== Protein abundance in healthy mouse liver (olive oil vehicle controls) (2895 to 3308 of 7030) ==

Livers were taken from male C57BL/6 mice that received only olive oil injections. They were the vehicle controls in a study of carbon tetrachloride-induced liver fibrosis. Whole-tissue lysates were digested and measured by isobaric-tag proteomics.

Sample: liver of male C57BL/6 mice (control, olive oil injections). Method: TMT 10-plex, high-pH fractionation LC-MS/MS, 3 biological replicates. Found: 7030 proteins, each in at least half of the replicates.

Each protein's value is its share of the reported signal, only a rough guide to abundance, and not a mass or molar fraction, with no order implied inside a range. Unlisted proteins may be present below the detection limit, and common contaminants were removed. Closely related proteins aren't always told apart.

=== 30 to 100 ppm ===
- Abcc9 (ATP-binding cassette sub-family C member 9)
- Abhd12 (Lysophosphatidylserine lipase ABHD12)
- Ablim1 (Actin-binding LIM protein 1)
- Acot7 (Cytosolic acyl coenzyme A thioester hydrolase)
- Acsm2 (Acyl-coenzyme A synthetase ACSM2, mitochondrial)
- Actr10 (Actin-related protein 10)
- Actr1a (Alpha-centractin)
- Add1 (Alpha-adducin)
- Adpgk (ADP-dependent glucokinase)
- Adprs (ADP-ribosylhydrolase ARH3)
- Aga (N(4)-(beta-N-acetylglucosaminyl)-L-asparaginase)
- Agps (Alkyldihydroxyacetonephosphate synthase, peroxisomal)
- Aif1 (Allograft inflammatory factor 1)
- Aimp2 (Aminoacyl tRNA synthase complex-interacting multifunctional protein 2)
- Aldoc (Fructose-bisphosphate aldolase C)
- Amdhd2 (N-acetylglucosamine-6-phosphate deacetylase)
- Apoc1 (Apolipoprotein C-I)
- Appl2 (DCC-interacting protein 13-beta)
- Arfgap1 (ADP-ribosylation factor GTPase-activating protein 1)
- Arhgap18 (Rho GTPase-activating protein 18)
- Arhgap5 (Rho GTPase-activating protein 5)
- Arhgef7 (Rho guanine nucleotide exchange factor 7)
- Arih2 (E3 ubiquitin-protein ligase ARIH2)
- Armc1 (Armadillo repeat-containing protein 1)
- Armc8 (Armadillo repeat-containing protein 8)
- Atg4b (Cysteine protease ATG4B)
- Atp2a1 (Sarcoplasmic/endoplasmic reticulum calcium ATPase 1)
- Atp5if1 (ATPase inhibitor, mitochondrial)
- Atp5mj (ATP synthase F(0) complex subunit j, mitochondrial)
- Atp7b (Copper-transporting ATPase 2)
- Atp9b (Probable phospholipid-transporting ATPase IIB)
- Atpaf1 (ATP synthase mitochondrial F1 complex assembly factor 1)
- B4galnt1 (Beta-1,4 N-acetylgalactosaminyltransferase 1)
- Bag1 (BAG family molecular chaperone regulator 1)
- Bcas3 (BCAS3 microtubule associated cell migration factor)
- Bccip (BRCA2 and CDKN1A-interacting protein)
- Bcr (Breakpoint cluster region protein)
- Bdh2 (Dehydrogenase/reductase SDR family member 6)
- Bpnt2 (Golgi-resident adenosine 3',5'-bisphosphate 3'-phosphatase)
- Brap (BRCA1-associated protein)
- Btd (Biotinidase)
- Btf3l4 (Transcription factor BTF3 homolog 4)
- C2cd2 (C2 domain-containing protein 2)
- C8g (Complement component C8 gamma chain)
- Ca14 (Carbonic anhydrase 14)
- Ca2 (Carbonic anhydrase 2)
- Cab39l (Calcium-binding protein 39-like)
- Cbx1 (Chromobox protein homolog 1)
- Cbx5 (Chromobox protein homolog 5)
- Ccdc127 (Coiled-coil domain-containing protein 127)
- Ccdc6 (Coiled-coil domain-containing protein 6)
- Cd74 (H-2 class II histocompatibility antigen gamma chain)
- Cdk5 (Cyclin-dependent kinase 5)
- Cdk6 (Cyclin-dependent kinase 6)
- Cdkal1 (Threonylcarbamoyladenosine tRNA methylthiotransferase)
- Cds2 (Phosphatidate cytidylyltransferase 2)
- Chkb (Choline/ethanolamine kinase)
- Chmp1a (Charged multivesicular body protein 1a)
- Chmp1b1 (Charged multivesicular body protein 1B1)
- Chtop (Chromatin target of PRMT1 protein)
- Chuk (Inhibitor of nuclear factor kappa-B kinase subunit alpha)
- Ckm (Creatine kinase M-type)
- Cnn1 (Calponin-1)
- Cnot9 (CCR4-NOT transcription complex subunit 9)
- Cnp (2',3'-cyclic-nucleotide 3'-phosphodiesterase)
- Coa7 (Cytochrome c oxidase assembly factor 7)
- Cobl (Protein cordon-bleu)
- Coch (Cochlin)
- Cog5 (Conserved oligomeric Golgi complex subunit 5)
- Colec12 (Collectin-12)
- Coq7 (NADPH-dependent 3-demethoxyubiquinone 3-hydroxylase, mitochondrial)
- Cox15 (Heme A synthase COX15)
- Cox5a (Cytochrome c oxidase subunit 5A, mitochondrial)
- Cr1l (Complement component receptor 1-like protein)
- Crip2 (Cysteine-rich protein 2)
- Crp (C-reactive protein)
- Csnk1g3 (Casein kinase I isoform gamma-3)
- Cstf1 (Cleavage stimulation factor subunit 1)
- Ctnnbl1 (Beta-catenin-like protein 1)
- Ctps1 (CTP synthase 1)
- Cux1 (Protein CASP)
- Cwc22 (Pre-mRNA-splicing factor CWC22 homolog)
- Cwf19l1 (CWF19-like protein 1)
- Cybc1 (Cytochrome b-245 chaperone 1)
- Dap (Death-associated protein 1)
- Dapk1 (Death-associated protein kinase 1)
- Dcaf1 (DDB1- and CUL4-associated factor 1)
- Dcakd (Dephospho-CoA kinase domain-containing protein)
- Dctn3 (Dynactin subunit 3)
- Dek (Protein DEK)
- Derl1 (Derlin-1)
- Dhrs7 (Dehydrogenase/reductase SDR family member 7)
- Dhx58 (ATP-dependent RNA helicase DHX58)
- Dicer1 (Endoribonuclease Dicer)
- Dmxl1 (DmX-like protein 1)
- Dnajc1 (DnaJ homolog subfamily C member 1)
- Dnajc19 (Mitochondrial import inner membrane translocase subunit TIM14)
- Dnajc22 (DnaJ homolog subfamily C member 22)
- Dnmt1 (DNA (cytosine-5)-methyltransferase 1)
- Dnttip2 (Deoxynucleotidyltransferase terminal-interacting protein 2)
- Dock5 (Dedicator of cytokinesis protein 5)
- Dpm1 (Dolichol-phosphate mannosyltransferase subunit 1)
- Dpp8 (Dipeptidyl peptidase 8)
- Dtymk (Thymidylate kinase)
- Ecm1 (Extracellular matrix protein 1)
- Eif2d (Eukaryotic translation initiation factor 2D)
- Elmo1 (Engulfment and cell motility protein 1)
- Elovl5 (Very long chain fatty acid elongase 5)
- Emc7 (Endoplasmic reticulum membrane protein complex subunit 7)
- Eno3 (Beta-enolase)
- Entpd1 (Ectonucleoside triphosphate diphosphohydrolase 1)
- Ergic1 (Endoplasmic reticulum-Golgi intermediate compartment protein 1)
- Erlec1 (Endoplasmic reticulum lectin 1)
- Ermp1 (Endoplasmic reticulum metallopeptidase 1)
- Exosc8 (Exosome complex component RRP43)
- F7 (Coagulation factor VII)
- F9 (Coagulation factor IX)
- Fam83h (Protein FAM83H)
- Fars2 (Phenylalanine--tRNA ligase, mitochondrial)
- Fbxo22 (F-box only protein 22)
- Fcsk (L-fucose kinase)
- Fetub (Fetuin-B)
- Fip1l1 (Pre-mRNA 3'-end-processing factor FIP1)
- Flt4 (Vascular endothelial growth factor receptor 3)
- Fmnl2 (Formin-like protein 2)
- Fmr1 (Fragile X messenger ribonucleoprotein 1)
- Fn3k (Fructosamine-3-kinase)
- Fn3krp (Ketosamine-3-kinase)
- Ftsj3 (pre-rRNA 2'-O-ribose RNA methyltransferase FTSJ3)
- Gabarapl2 (Gamma-aminobutyric acid receptor-associated protein-like 2)
- Gabpa (GA-binding protein alpha chain)
- Galnt1 (Polypeptide N-acetylgalactosaminyltransferase 1)
- Gatad2b (Transcriptional repressor p66-beta)
- Gbp2 (Guanylate-binding protein 2)
- Get4 (Golgi to ER traffic protein 4 homolog)
- Gga1 (ADP-ribosylation factor-binding protein GGA1)
- Gimap4 (GTPase IMAP family member 4)
- Glrx5 (Glutaredoxin-related protein 5, mitochondrial)
- Gmppb (Mannose-1-phosphate guanylyltransferase catalytic subunit beta)
- Gna11 (Guanine nucleotide-binding protein subunit alpha-11)
- Gng5 (Guanine nucleotide-binding protein G(I)/G(S)/G(O) subunit gamma-5)
- Gnpat (Dihydroxyacetone phosphate acyltransferase)
- Golga7 (Golgin subfamily A member 7)
- Gpx3 (Glutathione peroxidase 3)
- Gpx4 (Phospholipid hydroperoxide glutathione peroxidase GPX4)
- Grb14 (Growth factor receptor-bound protein 14)
- Grb7 (Growth factor receptor-bound protein 7)
- Gtf3c4 (General transcription factor 3C polypeptide 4)
- Gyg1 (Glycogenin-1)
- H1-0 (Histone H1.0)
- Habp2 (Factor VII-activating protease)
- Hcls1 (Hematopoietic lineage cell-specific protein)
- Hdac6 (Protein deacetylase HDAC6)
- Hdhd2 (Haloacid dehalogenase-like hydrolase domain-containing protein 2)
- Hebp1 (Heme-binding protein 1)
- Hist1h2af/Hist1h2ap/Hist1h2ao/… (Histone H2A type 1-F)
- Hltf (Helicase-like transcription factor)
- Hmbs (Porphobilinogen deaminase)
- Hmga1 (High mobility group protein HMG-I/HMG-Y)
- Hmox1 (Heme oxygenase 1)
- Hpcal1 (Hippocalcin-like protein 1)
- Hras (GTPase HRas)
- Hspa2 (Heat shock-related 70 kDa protein 2)
- Hspbp1 (Hsp70-binding protein 1)
- Hycc2 (Hyccin 2)
- Hypk (Huntingtin-interacting protein K)
- Idnk (Probable gluconokinase)
- Ifi30 (Gamma-interferon-inducible lysosomal thiol reductase)
- Ifit1 (Antiviral innate immune response effector IFIT1)
- Ifit3 (Interferon-induced protein with tetratricopeptide repeats 3)
- Ikbke (Inhibitor of nuclear factor kappa-B kinase subunit epsilon)
- Il16 (Pro-interleukin-16)
- Ints4 (Integrator complex subunit 4)
- Ints7 (Integrator complex subunit 7)
- Itih3 (Inter-alpha-trypsin inhibitor heavy chain H3)
- Itm2b (Integral membrane protein 2B)
- Ivns1abp (Influenza virus NS1A-binding protein homolog)
- Jmjd8 (JmjC domain-containing protein 8)
- Kctd12 (BTB/POZ domain-containing protein KCTD12)
- Kdelr1/Kdelr2 (ER lumen protein-retaining receptor 1)
- Khdrbs1 (KH domain-containing, RNA-binding, signal transduction-associated protein 1)
- Kif2a (Kinesin-like protein KIF2A)
- Klc1 (Kinesin light chain 1)
- Ldhb (L-lactate dehydrogenase B chain)
- Lias (Lipoyl synthase, mitochondrial)
- Lrrc57 (Leucine-rich repeat-containing protein 57)
- Lsm14a (Protein LSM14 homolog A)
- Lsm2 (U6 snRNA-associated Sm-like protein LSm2)
- Maged1 (Melanoma-associated antigen D1)
- Magi1 (Membrane-associated guanylate kinase, WW and PDZ domain-containing protein 1)
- Map7 (Ensconsin)
- Mapre1 (Microtubule-associated protein RP/EB family member 1)
- Marchf5 (E3 ubiquitin-protein ligase MARCHF5)
- Mat2b (Methionine adenosyltransferase 2 subunit beta)
- Mcm3 (DNA replication licensing factor MCM3)
- Mcm5 (DNA replication licensing factor MCM5)
- Mcmbp (Mini-chromosome maintenance complex-binding protein)
- Mcts1 (Malignant T-cell-amplified sequence 1)
- Mcur1 (Mitochondrial calcium uniporter regulator 1)
- Mif4gd (MIF4G domain-containing protein)
- Miga2 (Mitoguardin 2)
- Mindy1 (Ubiquitin carboxyl-terminal hydrolase MINDY-1)
- Mios (GATOR2 complex protein MIOS)
- Mndal (Myeloid cell nuclear differentiation antigen-like protein)
- Mob1a (MOB kinase activator 1A)
- Mre11 (Double-strand break repair protein MRE11)
- Mrpl2 (Large ribosomal subunit protein uL2m)
- Mrpl38 (Large ribosomal subunit protein mL38)
- Mrpl40 (Large ribosomal subunit protein mL40)
- Mrpl47 (Large ribosomal subunit protein uL29m)
- Mrrf (Ribosome-recycling factor, mitochondrial)
- Mrto4 (mRNA turnover protein 4 homolog)
- Msmo1 (Methylsterol monooxygenase 1)
- Mtfp1 (Mitochondrial fission process protein 1)
- Mthfd1l (Monofunctional C1-tetrahydrofolate synthase, mitochondrial)
- Mtmr10 (Myotubularin-related protein 10)
- Mycbp (c-Myc-binding protein)
- Nae1 (NEDD8-activating enzyme E1 regulatory subunit)
- Nagk (N-acetyl-D-glucosamine kinase)
- Nap1l1 (Nucleosome assembly protein 1-like 1)
- Ncf2 (Neutrophil cytosol factor 2)
- Ndufa4 (Cytochrome c oxidase subunit NDUFA4)
- Ndufaf3 (NADH dehydrogenase [ubiquinone] 1 alpha subcomplex assembly factor 3)
- Ndufaf7 (Protein arginine methyltransferase NDUFAF7, mitochondrial)
- Necap2 (Adaptin ear-binding coat-associated protein 2)
- Nek7 (Serine/threonine-protein kinase Nek7)
- Nelfa (Negative elongation factor A)
- Nfu1 (NFU1 iron-sulfur cluster scaffold homolog, mitochondrial)
- Nmd3 (60S ribosomal export protein NMD3)
- Nmnat1 (Nicotinamide/nicotinic acid mononucleotide adenylyltransferase 1)
- Nostrin (Nostrin)
- Nqo1 (NAD(P)H dehydrogenase [quinone] 1)
- Nt5c2 (Cytosolic purine 5'-nucleotidase)
- Nt5e (5'-nucleotidase)
- Nucks1 (Nuclear ubiquitous casein and cyclin-dependent kinase substrate 1)
- Nudcd2 (NudC domain-containing protein 2)
- Nudt4 (Diphosphoinositol polyphosphate phosphohydrolase 2)
- Nup188 (Nucleoporin NUP188)
- Nup50 (Nuclear pore complex protein Nup50)
- Nup88 (Nuclear pore complex protein Nup88)
- Nvl (Nuclear valosin-containing protein-like)
- Oasl1 (2'-5'-oligoadenylate synthase-like protein 1)
- Oma1 (Metalloendopeptidase OMA1, mitochondrial)
- Orm1/Orm2 (Alpha-1-acid glycoprotein 1)
- Paf1 (RNA polymerase II-associated factor 1 homolog)
- Pank1 (Pantothenate kinase 1)
- Pank3 (Pantothenate kinase 3)
- Patl1 (Protein PAT1 homolog 1)
- Pawr (PRKC apoptosis WT1 regulator protein)
- Pbrm1 (Protein polybromo-1)
- Pcbd2 (Pterin-4-alpha-carbinolamine dehydratase 2)
- Pcna (Proliferating cell nuclear antigen)
- Pdcd10 (Programmed cell death protein 10)
- Pdk1 ([Pyruvate dehydrogenase (acetyl-transferring)] kinase isozyme 1, mitochondrial)
- Pecam1 (Platelet endothelial cell adhesion molecule)
- Pef1 (Peflin)
- Pes1 (Pescadillo homolog)
- Pex11b (Peroxisomal membrane protein 11B)
- Pex7 (Peroxisomal targeting signal 2 receptor)
- Pfkp (ATP-dependent 6-phosphofructokinase, platelet type)
- Pgam5 (Serine/threonine-protein phosphatase PGAM5, mitochondrial)
- Phactr4 (Phosphatase and actin regulator 4)
- Pikfyve (1-phosphatidylinositol 3-phosphate 5-kinase)
- Plpp3 (Phospholipid phosphatase 3)
- Plscr1 (Phospholipid scramblase 1)
- Pmvk (Phosphomevalonate kinase)
- Pon2 (Serum paraoxonase/arylesterase 2)
- Ppil2 (RING-type E3 ubiquitin-protein ligase PPIL2)
- Ppm1g (Protein phosphatase 1G)
- Ppp1cb (Serine/threonine-protein phosphatase PP1-beta catalytic subunit)
- Ppp1r10 (Serine/threonine-protein phosphatase 1 regulatory subunit 10)
- Ppp1r12c (Protein phosphatase 1 regulatory subunit 12C)
- Ppp2r5e (Serine/threonine-protein phosphatase 2A 56 kDa regulatory subunit epsilon isoform)
- Ppt1 (Palmitoyl-protein thioesterase 1)
- Pqbp1 (Polyglutamine-binding protein 1)
- Prkra (Interferon-inducible double-stranded RNA-dependent protein kinase activator A)
- Prmt9 (Protein arginine N-methyltransferase 9)
- Prorp (Mitochondrial ribonuclease P catalytic subunit)
- Prpsap2 (Phosphoribosyl pyrophosphate synthase-associated protein 2)
- Psd3 (PH and SEC7 domain-containing protein 3)
- Psme3 (Proteasome activator complex subunit 3)
- Pspc1 (Paraspeckle component 1)
- Ptpa (Serine/threonine-protein phosphatase 2A activator)
- Ptpmt1 (Phosphatidylglycerophosphatase and protein-tyrosine phosphatase 1)
- Pts (6-pyruvoyl tetrahydrobiopterin synthase)
- Pyroxd2 (Pyridine nucleotide-disulfide oxidoreductase domain-containing protein 2)
- Q5EBG8 (Uncharacterized protein C1orf50 homolog)
- Q91WD4 (UPF0415 protein C7orf25 homolog)
- Q9CYI0 (Protein Njmu-R1)
- R3hcc1 (R3H and coiled-coil domain-containing protein 1)
- Rab32 (Ras-related protein Rab-32)
- Rabep2 (Rab GTPase-binding effector protein 2)
- Rabgap1l (Rab GTPase-activating protein 1-like)
- Rabgef1 (Rab5 GDP/GTP exchange factor)
- Rabggtb (Geranylgeranyl transferase type-2 subunit beta)
- Rad50 (DNA repair protein RAD50)
- Ralb (Ras-related protein Ral-B)
- Ralgapa2 (Ral GTPase-activating protein subunit alpha-2)
- Raly (RNA-binding protein Raly)
- Ranbp3 (Ran-binding protein 3)
- Rasa3 (Ras GTPase-activating protein 3)
- Rbbp9 (Serine hydrolase RBBP9)
- Rbpms (RNA-binding protein with multiple splicing)
- Rcor1 (REST corepressor 1)
- Rdh14 (Retinol dehydrogenase 14)
- Rela (Transcription factor p65)
- Rfc1 (Replication factor C subunit 1)
- Rmnd1 (Required for meiotic nuclear division protein 1 homolog)
- Rnf123 (E3 ubiquitin-protein ligase RNF123)
- Rnf214 (RING finger protein 214)
- Rp2 (Protein XRP2)
- Rprd2 (Regulation of nuclear pre-mRNA domain-containing protein 2)
- Rps28 (Small ribosomal subunit protein eS28)
- Rras (Ras-related protein R-Ras)
- Rrs1 (Ribosome biogenesis regulatory protein homolog)
- Rusf1 (RUS family member 1)
- Rxra (Retinoic acid receptor RXR-alpha)
- S100a9 (Protein S100-A9)
- Sars2 (Serine--tRNA ligase, mitochondrial)
- Sdf4 (45 kDa calcium-binding protein)
- Sdsl (Serine dehydratase-like)
- Sema4g (Semaphorin-4G)
- Septin4 (Septin-4)
- Sh3bgrl (Adapter Sh3bgrl)
- Sirt3 (NAD-dependent protein deacetylase sirtuin-3)
- Slc1a2 (Excitatory amino acid transporter 2)
- Slc25a42 (Mitochondrial coenzyme A transporter SLC25A42)
- Slc35d1 (Nucleotide sugar transporter SLC35D1)
- Smcr8 (Guanine nucleotide exchange protein SMCR8)
- Snrnp40 (U5 small nuclear ribonucleoprotein 40 kDa protein)
- Snrpa (U1 small nuclear ribonucleoprotein A)
- Snrpa1 (U2 small nuclear ribonucleoprotein A')
- Snrpb/Snrpn (Small nuclear ribonucleoprotein-associated protein B)
- Snrpd3 (Small nuclear ribonucleoprotein Sm D3)
- Spast (Spastin)
- Srp19 (Signal recognition particle 19 kDa protein)
- Srsf10 (Serine/arginine-rich splicing factor 10)
- Srsf9 (Serine/arginine-rich splicing factor 9)
- Stam2 (Signal transducing adapter molecule 2)
- Stard7 (StAR-related lipid transfer protein 7, mitochondrial)
- Stim2 (Stromal interaction molecule 2)
- Stom (Stomatin)
- Strn3 (Striatin-3)
- Stxbp1 (Syntaxin-binding protein 1)
- Sub1 (Activated RNA polymerase II transcriptional coactivator p15)
- Surf6 (Surfeit locus protein 6)
- Swap70 (Switch-associated protein 70)
- Syne1 (Nesprin-1)
- Synj1 (Synaptojanin-1)
- Synrg (Synergin gamma)
- Syt1 (Synaptotagmin-1)
- Taco1 (Translational activator of cytochrome c oxidase 1)
- Tap1 (Antigen peptide transporter 1)
- Tap2 (Antigen peptide transporter 2)
- Tapbp (Tapasin)
- Tapt1 (Transmembrane anterior posterior transformation protein 1)
- Tbc1d13 (TBC1 domain family member 13)
- Tbk1 (Serine/threonine-protein kinase TBK1)
- Tbl1xr1 (F-box-like/WD repeat-containing protein TBL1XR1)
- Tgoln1/Tgoln2 (Trans-Golgi network integral membrane protein 1)
- Thoc5 (THO complex subunit 5 homolog)
- Thrsp (Thyroid hormone-inducible hepatic protein)
- Thyn1 (Thymocyte nuclear protein 1)
- Timm8b (Mitochondrial import inner membrane translocase subunit Tim8 B)
- Tlcd4 (TLC domain-containing protein 4)
- Tm9sf1 (Transmembrane 9 superfamily member 1)
- Tmcc1 (Transmembrane and coiled-coil domains protein 1)
- Tmed4 (Transmembrane emp24 domain-containing protein 4)
- Tmem38b (Trimeric intracellular cation channel type B)
- Tnrc6b (Trinucleotide repeat-containing gene 6B protein)
- Tomm22 (Mitochondrial import receptor subunit TOM22 homolog)
- Tpd52 (Tumor protein D52)
- Tradd (Tumor necrosis factor receptor type 1-associated DEATH domain protein)
- Trappc5 (Trafficking protein particle complex subunit 5)
- Trim56 (E3 ubiquitin-protein ligase TRIM56)
- Trmt1l (tRNA (guanine(27)-N(2))-dimethyltransferase)
- Trmu (Mitochondrial tRNA-specific 2-thiouridylase 1)
- Ttc27 (Tetratricopeptide repeat protein 27)
- Ttc7a (Tetratricopeptide repeat protein 7A)
- Ttll12 (Tubulin--tyrosine ligase-like protein 12)
- Txndc12 (Thioredoxin domain-containing protein 12)
- Txnl4a (Thioredoxin-like protein 4A)
- Tyw1 (S-adenosyl-L-methionine-dependent tRNA 4-demethylwyosine synthase TYW1)
- Uaca (Uveal autoantigen with coiled-coil domains and ankyrin repeats)
- Ubap2 (Ubiquitin-associated protein 2)
- Ube2h (Ubiquitin-conjugating enzyme E2 H)
- Ube2r2 (Ubiquitin-conjugating enzyme E2 R2)
- Ube2z (Ubiquitin-conjugating enzyme E2 Z)
- Ubxn1 (UBX domain-containing protein 1)
- Ubxn6 (UBX domain-containing protein 6)
- Uqcrh (Cytochrome b-c1 complex subunit 6, mitochondrial)
- Usp16 (Ubiquitin carboxyl-terminal hydrolase 16)
- Uvrag (UV radiation resistance-associated protein)
- Vav1 (Proto-oncogene vav)
- Vps33a (Vacuolar protein sorting-associated protein 33A)
- Vps39 (Vam6/Vps39-like protein)
- Vps41 (Vacuolar protein sorting-associated protein 41 homolog)
- Vps50 (Syndetin)
- Vps53 (Vacuolar protein sorting-associated protein 53 homolog)
- Vti1b (Vesicle transport through interaction with t-SNAREs homolog 1B)
- Wbp2 (WW domain-binding protein 2)
- Wdr26 (WD repeat-containing protein 26)
- Wdr45b (WD repeat domain phosphoinositide-interacting protein 3)
- Wdr48 (WD repeat-containing protein 48)
- Wdr5 (WD repeat-containing protein 5)
- Wfs1 (Wolframin)
- Xab2 (Pre-mRNA-splicing factor SYF1)
- Xrn1 (5'-3' exoribonuclease 1)
- Ylpm1 (YLP motif-containing protein 1)
- Ythdc2 (3'-5' RNA helicase YTHDC2)
- Ythdf2 (YTH domain-containing family protein 2)
- Yy1 (Transcriptional repressor protein YY1)
- Zdhhc5 (Palmitoyltransferase ZDHHC5)
- Zyg11b (Protein zyg-11 homolog B)